# Caenorhabditis elegans rsp-4 Probable splicing factor, arginine/serine-rich 4

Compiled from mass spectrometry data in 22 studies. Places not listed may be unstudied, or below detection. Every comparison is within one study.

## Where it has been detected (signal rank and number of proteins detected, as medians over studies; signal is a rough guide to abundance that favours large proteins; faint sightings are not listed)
L4 larva | no. 1500 of 6000 (1 study)
whole organism | no. 1400 of 4800 (4 studies, 760 to 1900)
whole body | no. 1500 of 5200 (6 studies, 1200 to 2400)
gravid adult | no. 1400 of 3400 (1 study)
gonad | no. 1500 of 2500 (1 study)
embryo | no. 1300 of 1900 (1 study)
dauer larva | no. 1900 of 3100 (1 study)
whole animal | no. 2500 of 5000 (3 studies, 1700 to 2600)
young adult | no. 2600 of 5200 (2 studies, 1900 to 3400)

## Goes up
day 6 vs day 0, wild type — insoluble protein aggregates from Caenorhabditis elegans — 6.6× (n=3)
added Sip1 vs no added chaperone — soluble fraction of lysate from non-synchronized hsp-17 deletion Caenorhabditis elegans heated at 37 °C — 1.5× (n=4)

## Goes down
cisplatin (300 ug/ml, 6 h) vs untreated — 1-day-old adult Caenorhabditis elegans wild-type worms — 1.3× (n=4)

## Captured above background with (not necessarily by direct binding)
unmodified C RNA bait vs beads only — streptavidin bead pull-downs from gravid adult Caenorhabditis elegans lysate — quantified only in unmodified C (n=3)
UV-crosslinked vs non-crosslinked oligo(dT) capture, wild type — oligo(dT) pull-downs from young adult wild-type Caenorhabditis elegans worms — 7.4× (n=2)
UV-crosslinked vs non-crosslinked oligo(dT) capture, vhl-1(ok161) mutant — oligo(dT) pull-downs from young adult vhl-1(ok161) mutant Caenorhabditis elegans worms — 5.8× (n=2)

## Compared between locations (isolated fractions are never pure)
gonad vs intestine, single-worm tissue — Caenorhabditis elegans — 2.4× higher (n=6)
gonad vs intestine, tissue pooled from five worms — Caenorhabditis elegans — 2.3× higher (n=4)